**Flavobacterium johnsoniae Large ribosomal subunit protein bL32 (rpmF) [A5FM90]**

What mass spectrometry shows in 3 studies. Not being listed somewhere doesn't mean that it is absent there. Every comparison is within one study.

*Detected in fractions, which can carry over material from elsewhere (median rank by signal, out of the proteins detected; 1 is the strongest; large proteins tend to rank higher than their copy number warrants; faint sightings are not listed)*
• cultured cells, membranes [no. 130 of 1600 (1 study)]
• cultured cells, outer membrane [no. 180 of 1800 (1 study)]
• cultured cells, soluble fraction [no. 510 of 2400 (1 study)]